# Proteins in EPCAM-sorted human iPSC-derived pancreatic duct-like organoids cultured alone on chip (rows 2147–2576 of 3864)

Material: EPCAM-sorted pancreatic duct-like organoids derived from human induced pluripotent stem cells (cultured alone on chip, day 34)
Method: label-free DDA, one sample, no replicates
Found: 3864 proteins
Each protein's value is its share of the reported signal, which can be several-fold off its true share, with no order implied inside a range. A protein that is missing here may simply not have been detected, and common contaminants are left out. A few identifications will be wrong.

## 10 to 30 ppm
symbol,protein
ABCF2,ATP-binding cassette sub-family F member 2
ABCF3,ATP-binding cassette sub-family F member 3
ABCG2,Broad substrate specificity ATP-binding cassette transporter ABCG2
ACIN1,Apoptotic chromatin condensation inducer in the nucleus
ACOT8,Acyl-coenzyme A thioesterase 8
ACSF3,"Malonate--CoA ligase ACSF3, mitochondrial"
ACSL1,Long-chain-fatty-acid--CoA ligase 1
ACTR10,Actin-related protein 10
ADNP,Activity-dependent neuroprotector homeobox protein
ADO,2-aminoethanethiol dioxygenase
AHCTF1,Protein ELYS
AKAP7,A-kinase anchor protein 7 isoforms alpha and beta
AKR1C3,Aldo-keto reductase family 1 member C3
AKT1,RAC-alpha serine/threonine-protein kinase
ALG8,"Dolichyl pyrophosphate Glc1Man9GlcNAc2 alpha-1,3-glucosyltransferase"
AMACR,Alpha-methylacyl-CoA racemase
AMDHD2,N-acetylglucosamine-6-phosphate deacetylase
AP3D1,AP-3 complex subunit delta-1
APOD,Apolipoprotein D
APPL1,DCC-interacting protein 13-alpha
ARF1,ADP-ribosylation factor 1
ARHGEF1,Rho guanine nucleotide exchange factor 1
ARHGEF7,Rho guanine nucleotide exchange factor 7
ARIH1,E3 ubiquitin-protein ligase ARIH1
ARL15,ADP-ribosylation factor-like protein 15
ARL2,ADP-ribosylation factor-like protein 2
ARL2BP,ADP-ribosylation factor-like protein 2-binding protein
ARL8B,ADP-ribosylation factor-like protein 8B
ARRB1,Beta-arrestin-1
ARSB,Arylsulfatase B
ATAD1,Outer mitochondrial transmembrane helix translocase
ATG4B,Cysteine protease ATG4B
ATG7,Ubiquitin-like modifier-activating enzyme ATG7
ATP6V1D,V-type proton ATPase subunit D
ATP6V1G1,V-type proton ATPase subunit G 1
AXL,Tyrosine-protein kinase receptor UFO
BABAM1,BRISC and BRCA1-A complex member 1
BABAM2,BRISC and BRCA1-A complex member 2
BAG2,BAG family molecular chaperone regulator 2
BAG5,BAG family molecular chaperone regulator 5
BCAT1,"Branched-chain-amino-acid aminotransferase, cytosolic"
BICD2,Protein bicaudal D homolog 2
BRD4,Bromodomain-containing protein 4
BROX,BRO1 domain-containing protein BROX
CA13,Carbonic anhydrase 13
CA4,Carbonic anhydrase 4
CACYBP,Calcyclin-binding protein
CALD1,Caldesmon
CASK,Peripheral plasma membrane protein CASK
CCAR1,Cell division cycle and apoptosis regulator protein 1
CD82,CD82 antigen
CDK4,Cyclin-dependent kinase 4
CDK5,Cyclin-dependent kinase 5
CDK6,Cyclin-dependent kinase 6
CHMP6,Charged multivesicular body protein 6
CHMP7,Charged multivesicular body protein 7
CIAO1,Probable cytosolic iron-sulfur protein assembly protein CIAO1
CIB1,Calcium and integrin-binding protein 1
CLPX,"ATP-dependent clpX-like chaperone, mitochondrial"
CLTA,Clathrin light chain A
CNNM4,Metal transporter CNNM4
COA3,"Cytochrome c oxidase assembly factor 3 homolog, mitochondrial"
COG1,Conserved oligomeric Golgi complex subunit 1
COMMD9,COMM domain-containing protein 9
COX5A,"Cytochrome c oxidase subunit 5A, mitochondrial"
COX7B,"Cytochrome c oxidase subunit 7B, mitochondrial"
CSNK2B,Casein kinase II subunit beta
CSTF2,Cleavage stimulation factor subunit 2
CTH,Cystathionine gamma-lyase
CTNNA2,Catenin alpha-2
CTTN,Src substrate cortactin
DAG1,Dystroglycan 1
DAP3,Small ribosomal subunit protein mS29
DAPK1,Death-associated protein kinase 1
DCAF7,DDB1- and CUL4-associated factor 7
DDX19A,ATP-dependent RNA helicase DDX19A
DDX20,Probable ATP-dependent RNA helicase DDX20
DDX23,Probable ATP-dependent RNA helicase DDX23
DDX39A,ATP-dependent RNA helicase DDX39A
DDX46,Probable ATP-dependent RNA helicase DDX46
DDX54,ATP-dependent RNA helicase DDX54
DFFA,DNA fragmentation factor subunit alpha
DIP2B,Disco-interacting protein 2 homolog B
DNAAF5,Dynein axonemal assembly factor 5
DNAJC11,DnaJ homolog subfamily C member 11
DNASE2,Deoxyribonuclease-2-alpha
DOCK6,Dedicator of cytokinesis protein 6
DPAGT1,UDP-N-acetylglucosamine--dolichyl-phosphate N-acetylglucosaminephosphotransferase
DPP9,Dipeptidyl peptidase 9
DRG2,Developmentally-regulated GTP-binding protein 2
DUSP12,Dual specificity protein phosphatase 12
DUSP23,Dual specificity protein phosphatase 23
DYNLT1,Dynein light chain Tctex-type 1
ECI2,Enoyl-CoA delta isomerase 2
ECM1,Extracellular matrix protein 1
EHD2,EH domain-containing protein 2
EIF2A,Eukaryotic translation initiation factor 2A
EIF2B5,Translation initiation factor eIF2B subunit epsilon
EIF5,Eukaryotic translation initiation factor 5
EIF5B,Eukaryotic translation initiation factor 5B
ELOB,Elongin-B
ELP1,Elongator complex protein 1
EMC3,ER membrane protein complex subunit 3
ENAH,Protein enabled homolog
ENO2,Gamma-enolase
EPHA2,Ephrin type-A receptor 2
EPM2AIP1,EPM2A-interacting protein 1
EPS15L1,Epidermal growth factor receptor substrate 15-like 1
ERC1,ELKS/Rab6-interacting/CAST family member 1
ESRP1,Epithelial splicing regulatory protein 1
EXOC8,Exocyst complex component 8
FABP2,"Fatty acid-binding protein, intestinal"
FAF1,FAS-associated factor 1
FAM114A1,Protein NOXP20
FAM114A2,Protein FAM114A2
FAM20B,Glycosaminoglycan xylosylkinase
FAM98A,Protein FAM98A
FARP1,"FERM, ARHGEF and pleckstrin domain-containing protein 1"
FEN1,Flap endonuclease 1
FERMT2,Fermitin family homolog 2
FKBP8,Peptidyl-prolyl cis-trans isomerase FKBP8
FNBP1L,Formin-binding protein 1-like
FRYL,Protein furry homolog-like
FXR1,RNA-binding protein FXR1
GALNT1,Polypeptide N-acetylgalactosaminyltransferase 1
GAPVD1,GTPase-activating protein and VPS9 domain-containing protein 1
GAR1,H/ACA ribonucleoprotein complex subunit 1
GBP1,Guanylate-binding protein 1
GDE1,Glycerophosphodiester phosphodiesterase 1
GDPD1,Lysophospholipase D GDPD1
GGPS1,Geranylgeranyl pyrophosphate synthase
GNA13,Guanine nucleotide-binding protein subunit alpha-13
GNAI1,Guanine nucleotide-binding protein G(i) subunit alpha-1
GNL1,Guanine nucleotide-binding protein-like 1
GOLGA2,Golgin subfamily A member 2
GOPC,Golgi-associated PDZ and coiled-coil motif-containing protein
GPD1L,Glycerol-3-phosphate dehydrogenase 1-like protein
GPR107,Protein GPR107
GPT2,Alanine aminotransferase 2
GPX8,Probable glutathione peroxidase 8
GSKIP,GSK3B-interacting protein
GSTT1,Glutathione S-transferase theta-1
GTF2B,Transcription initiation factor IIB
GTF2F2,General transcription factor IIF subunit 2
GTF3C1,General transcription factor 3C polypeptide 1
GTF3C4,General transcription factor 3C polypeptide 4
GXYLT1,Glucoside xylosyltransferase 1
HACL1,2-hydroxyacyl-CoA lyase 1
HAGH,"Hydroxyacylglutathione hydrolase, mitochondrial"
HAT1,Histone acetyltransferase type B catalytic subunit
HDAC2,Histone deacetylase 2
HDDC2,5'-deoxynucleotidase HDDC2
HDHD5,Haloacid dehalogenase-like hydrolase domain-containing 5
HECTD1,E3 ubiquitin-protein ligase HECTD1
HEPH,Hephaestin
HID1,Protein HID1
HIGD1A,"HIG1 domain family member 1A, mitochondrial"
HIKESHI,Protein Hikeshi
HINT2,Adenosine 5'-monophosphoramidase HINT2
HLA-C,"HLA class I histocompatibility antigen, C alpha chain"
HMGB3,High mobility group protein B3
HS1BP3,HCLS1-binding protein 3
HSD17B7,3-keto-steroid reductase/17-beta-hydroxysteroid dehydrogenase 7
HSD17B8,(3R)-3-hydroxyacyl-CoA dehydrogenase
HSDL1,Inactive hydroxysteroid dehydrogenase-like protein 1
HSPA6,Heat shock 70 kDa protein 6
HTRA1,Serine protease HTRA1
HTT,Huntingtin
IAH1,Isoamyl acetate-hydrolyzing esterase 1 homolog
IDH3B,"Isocitrate dehydrogenase [NAD] subunit beta, mitochondrial"
IDH3G,"Isocitrate dehydrogenase [NAD] subunit gamma, mitochondrial"
ILKAP,Integrin-linked kinase-associated serine/threonine phosphatase 2C
INF2,Inverted formin-2
IPO11,Importin-11
IRF6,Interferon regulatory factor 6
ITPK1,Inositol-tetrakisphosphate 1-kinase
ITPR3,"Inositol 1,4,5-trisphosphate-gated calcium channel ITPR3"
JPT2,Jupiter microtubule associated homolog 2
KDELR1,ER lumen protein-retaining receptor 1
KIF13B,Kinesin-like protein KIF13B
KLC2,Kinesin light chain 2
KPNA1,Importin subunit alpha-5
L2HGDH,"L-2-hydroxyglutarate dehydrogenase, mitochondrial"
LAMTOR3,Ragulator complex protein LAMTOR3
LAMTOR4,Ragulator complex protein LAMTOR4
LANCL2,LanC-like protein 2
LDAH,Lipid droplet-associated hydrolase
LEMD2,LEM domain-containing protein 2
LGALS4,Galectin-4
LGALSL,Galectin-related protein
LGMN,Legumain
LPCAT3,Lysophospholipid acyltransferase 5
LRRC40,Leucine-rich repeat-containing protein 40
LSM12,Protein LSM12
LSM7,U6 snRNA-associated Sm-like protein LSm7
LSR,Lipolysis-stimulated lipoprotein receptor
LUC7L3,Luc7-like protein 3
MAN2B2,Epididymis-specific alpha-mannosidase
MANF,Mesencephalic astrocyte-derived neurotrophic factor
MAP1LC3B,Microtubule-associated protein 1 light chain 3 beta
MAPRE2,Microtubule-associated protein RP/EB family member 2
MCCC1,"Methylcrotonoyl-CoA carboxylase subunit alpha, mitochondrial"
MED20,Mediator of RNA polymerase II transcription subunit 20
MEMO1,Protein MEMO1
MFSD10,Major facilitator superfamily domain-containing protein 10
MIEN1,Migration and invasion enhancer 1
MIS12,Protein MIS12 homolog
MMP1,Interstitial collagenase
MOCS2,Molybdopterin synthase catalytic subunit
MRPL37,Large ribosomal subunit protein mL37
MRPS22,Small ribosomal subunit protein mS22
MRPS27,Small ribosomal subunit protein mS27
MSI2,RNA-binding protein Musashi homolog 2
MTDH,Protein LYRIC
MTHFD1L,"Monofunctional C1-tetrahydrofolate synthase, mitochondrial"
MTX1,Metaxin-1
MVB12A,Multivesicular body subunit 12A
MXRA7,Matrix-remodeling-associated protein 7
MYBPC2,"Myosin-binding protein C, fast-type"
MYCBP,c-Myc-binding protein
NADSYN1,Glutamine-dependent NAD(+) synthetase
NAPG,Gamma-soluble NSF attachment protein
NAXD,ATP-dependent (S)-NAD(P)H-hydrate dehydratase
NCEH1,Neutral cholesterol ester hydrolase 1
NDC80,Kinetochore protein NDC80 homolog
NDUFB4,NADH dehydrogenase [ubiquinone] 1 beta subcomplex subunit 4
NDUFB7,NADH dehydrogenase [ubiquinone] 1 beta subcomplex subunit 7
NDUFB9,NADH dehydrogenase [ubiquinone] 1 beta subcomplex subunit 9
NDUFS8,"NADH dehydrogenase [ubiquinone] iron-sulfur protein 8, mitochondrial"
NDUFV2,"NADH dehydrogenase [ubiquinone] flavoprotein 2, mitochondrial"
NEDD4,E3 ubiquitin-protein ligase NEDD4
NELFB,Negative elongation factor B
NFKB1,Nuclear factor NF-kappa-B p105 subunit
NFKB2,Nuclear factor NF-kappa-B p100 subunit
NFU1,"NFU1 iron-sulfur cluster scaffold homolog, mitochondrial"
NIPSNAP3A,Protein NipSnap homolog 3A
NOP2,28S rRNA (cytosine(4447)-C(5))-methyltransferase
NRAS,GTPase NRas
NT5C,"5'(3')-deoxyribonucleotidase, cytosolic type"
NUBP2,Cytosolic Fe-S cluster assembly factor NUBP2
NUDT2,Bis(5'-nucleosyl)-tetraphosphatase [asymmetrical]
NUP107,Nuclear pore complex protein Nup107
NUP37,Nucleoporin Nup37
NUP98,Nuclear pore complex protein Nup98-Nup96
OCLN,Occludin
OPTN,Optineurin
ORMDL3,ORM1-like protein 3
OSTF1,Osteoclast-stimulating factor 1
PAAF1,Proteasomal ATPase-associated factor 1
PALLD,Palladin
PAPSS2,Bifunctional 3'-phosphoadenosine 5'-phosphosulfate synthase 2
PARD6B,Partitioning defective 6 homolog beta
PDCD10,Programmed cell death protein 10
PDCD5,Programmed cell death protein 5
PDLIM7,PDZ and LIM domain protein 7
PDP1,"[Pyruvate dehydrogenase [acetyl-transferring]]-phosphatase 1, mitochondrial"
PDPR,"Pyruvate dehydrogenase phosphatase regulatory subunit, mitochondrial"
PDXP,Chronophin
PFDN5,Prefoldin subunit 5
PGGT1B,Geranylgeranyl transferase type-1 subunit beta
PI4K2A,Phosphatidylinositol 4-kinase type 2-alpha
PIGR,Polymeric immunoglobulin receptor
PIR,Pirin
PITHD1,PITH domain-containing protein 1
PKP2,Plakophilin-2
PKP3,Plakophilin-3
PLLP,Plasmolipin
PM20D2,Xaa-Arg dipeptidase
PODXL,Podocalyxin
POLD1,DNA polymerase delta catalytic subunit
POLR1B,DNA-directed RNA polymerase I subunit RPA2
POLR2C,DNA-directed RNA polymerase II subunit RPB3
POLR2E,"DNA-directed RNA polymerases I, II, and III subunit RPABC1"
POLR2G,DNA-directed RNA polymerase II subunit RPB7
PPM1B,Protein phosphatase 1B
PPP1CC,Serine/threonine-protein phosphatase PP1-gamma catalytic subunit
PPP1R2,Protein phosphatase inhibitor 2
PPP2CB,Serine/threonine-protein phosphatase 2A catalytic subunit beta isoform
PPP2R5D,Serine/threonine-protein phosphatase 2A 56 kDa regulatory subunit delta isoform
PPP4R2,Serine/threonine-protein phosphatase 4 regulatory subunit 2
PPP5C,Serine/threonine-protein phosphatase 5
PRIM2,DNA primase large subunit
PRKACB,cAMP-dependent protein kinase catalytic subunit beta
PRKRA,Interferon-inducible double-stranded RNA-dependent protein kinase activator A
PRPF31,U4/U6 small nuclear ribonucleoprotein Prp31
PRPSAP2,Phosphoribosyl pyrophosphate synthase-associated protein 2
PSMD9,26S proteasome non-ATPase regulatory subunit 9
PSMF1,Proteasome inhibitor PI31 subunit
PTBP3,Polypyrimidine tract-binding protein 3
PTCD3,Small ribosomal subunit protein mS39
PTRH2,"Peptidyl-tRNA hydrolase 2, mitochondrial"
PXDN,Peroxidasin homolog
PYCR3,Pyrroline-5-carboxylate reductase 3
QSOX2,Sulfhydryl oxidase 2
RAB22A,Ras-related protein Rab-22A
RAB27A,Ras-related protein Rab-27A
RAB34,Ras-related protein Rab-34
RAB3B,Ras-related protein Rab-3B
RAB3D,Ras-related protein Rab-3D
RAB43,Ras-related protein Rab-43
RAB8B,Ras-related protein Rab-8B
RABL6,Rab-like protein 6
RAC1,Ras-related C3 botulinum toxin substrate 1
RAD23A,UV excision repair protein RAD23 homolog A
RAE1,mRNA export factor RAE1
RAPH1,Ras-associated and pleckstrin homology domains-containing protein 1
RAVER1,Ribonucleoprotein PTB-binding 1
RBM12,RNA-binding protein 12
RBM19,Probable RNA-binding protein 19
RBM4,RNA-binding protein 4
RBX1,E3 ubiquitin-protein ligase RBX1
RDH14,Retinol dehydrogenase 14
REPS1,RalBP1-associated Eps domain-containing protein 1
RETREG3,Reticulophagy regulator 3
REXO2,"Oligoribonuclease, mitochondrial"
RHEB,GTP-binding protein Rheb
RHOC,Rho-related GTP-binding protein RhoC
RIPK1,Receptor-interacting serine/threonine-protein kinase 1
RMDN3,Regulator of microtubule dynamics protein 3
ROCK1,Rho-associated protein kinase 1
RPS6KA1,Ribosomal protein S6 kinase alpha-1
RTCA,RNA 3'-terminal phosphate cyclase
RTL8C,Retrotransposon Gag-like protein 8C
SAP18,Histone deacetylase complex subunit SAP18
SARNP,SAP domain-containing ribonucleoprotein
SCRN2,Secernin-2
SCYL2,SCY1-like protein 2
SEH1L,Nucleoporin SEH1
SEPHS2,"Selenide, water dikinase 2"
SERPINB8,Serpin B8
SGPP1,Sphingosine-1-phosphate phosphatase 1
SH3BGRL2,SH3 domain-binding glutamic acid-rich-like protein 2
SH3GLB1,Endophilin-B1
SI,"Sucrase-isomaltase, intestinal"
SIN3A,Paired amphipathic helix protein Sin3a
SKIC3,Superkiller complex protein 3
SLC12A2,Solute carrier family 12 member 2
SLC17A5,Sialin
SLC25A22,Mitochondrial glutamate carrier 1
SLC26A2,Sulfate transporter
SLK,STE20-like serine/threonine-protein kinase
SMARCA4,SWI/SNF-related matrix-associated actin-dependent regulator of chromatin subfamily A member 4
SMARCB1,SWI/SNF-related matrix-associated actin-dependent regulator of chromatin subfamily B member 1
SMPD1,Sphingomyelin phosphodiesterase
SMYD5,Protein-lysine N-trimethyltransferase SMYD5
SNX1,Sorting nexin-1
SNX4,Sorting nexin-4
SNX7,Sorting nexin-7
SNX9,Sorting nexin-9
SPAG5,Sperm-associated antigen 5
SPG21,Maspardin
SPTB,"Spectrin beta chain, erythrocytic"
SQLE,Squalene monooxygenase
SQSTM1,Sequestosome-1
SRA1,Steroid receptor RNA activator 1
SRPRA,Signal recognition particle receptor subunit alpha
SRPRB,Signal recognition particle receptor subunit beta
SRR,Serine racemase
SRRT,Serrate RNA effector molecule homolog
SRSF6,Serine/arginine-rich splicing factor 6
SSRP1,FACT complex subunit SSRP1
STAM2,Signal transducing adapter molecule 2
STARD10,START domain-containing protein 10
STARD4,StAR-related lipid transfer protein 4
STAT6,Signal transducer and activator of transcription 6
STAU1,Double-stranded RNA-binding protein Staufen homolog 1
STUB1,E3 ubiquitin-protein ligase CHIP
STXBP1,Syntaxin-binding protein 1
SYMPK,Symplekin
SYNE1,Nesprin-1
TBC1D15,TBC1 domain family member 15
TBC1D23,TBC1 domain family member 23
TBC1D24,TBC1 domain family member 24
TBL2,Transducin beta-like protein 2
TCEA1,Transcription elongation factor A protein 1
TCIRG1,V-type proton ATPase 116 kDa subunit a 3
TCOF1,Treacle protein
TERF2IP,Telomeric repeat-binding factor 2-interacting protein 1
TEX264,Testis-expressed protein 264
TFAM,"Transcription factor A, mitochondrial"
TGOLN2,Trans-Golgi network integral membrane protein 2
THADA,tRNA (32-2'-O)-methyltransferase regulator THADA
THRAP3,Thyroid hormone receptor-associated protein 3
TMEM106B,Transmembrane protein 106B
TMEM11,"Transmembrane protein 11, mitochondrial"
TMEM245,Transmembrane protein 245
TMEM41A,Transmembrane protein 41A
TMX4,Thioredoxin-related transmembrane protein 4
TNPO3,Transportin-3
TOMM34,Mitochondrial import receptor subunit TOM34
TOMM6,Mitochondrial import receptor subunit TOM6 homolog
TOR1A,Torsin-1A
TPRG1L,Tumor protein p63-regulated gene 1-like protein
TPRKB,EKC/KEOPS complex subunit TPRKB
TRAM1,Translocating chain-associated membrane protein 1
TRIM25,E3 ubiquitin/ISG15 ligase TRIM25
TRIM26,Tripartite motif-containing protein 26
TRIM29,Tripartite motif-containing protein 29
TRIP12,E3 ubiquitin-protein ligase TRIP12
TRMT10C,tRNA methyltransferase 10 homolog C
TSPAN14,Tetraspanin-14
TSPAN3,Tetraspanin-3
TTC1,Tetratricopeptide repeat protein 1
TTL,Tubulin--tyrosine ligase
TTYH3,Protein tweety homolog 3
UBAP2L,Ubiquitin-associated protein 2-like
UBE2R2,Ubiquitin-conjugating enzyme E2 R2
UBE2T,Ubiquitin-conjugating enzyme E2 T
UBE3A,Ubiquitin-protein ligase E3A
UBL5,Ubiquitin-like protein 5
UBQLN1,Ubiquilin-1
UBQLN4,Ubiquilin-4
UCHL3,Ubiquitin carboxyl-terminal hydrolase isozyme L3
UGT2A3,UDP-glucuronosyltransferase 2A3
UPP1,Uridine phosphorylase 1
UQCRQ,Cytochrome b-c1 complex subunit 8
USE1,Vesicle transport protein USE1
USP4,Ubiquitin carboxyl-terminal hydrolase 4
VAMP3,Vesicle-associated membrane protein 3
VILL,Villin-like protein
VPS28,Vacuolar protein sorting-associated protein 28 homolog
VPS33A,Vacuolar protein sorting-associated protein 33A
VPS37B,Vacuolar protein sorting-associated protein 37B
VPS45,Vacuolar protein sorting-associated protein 45
WDR12,Ribosome biogenesis protein WDR12
WDR43,WD repeat-containing protein 43
XPOT,Exportin-T
ZFYVE16,Zinc finger FYVE domain-containing protein 16
ZNF622,Cytoplasmic 60S subunit biogenesis factor ZNF622
ZPR1,Zinc finger protein ZPR1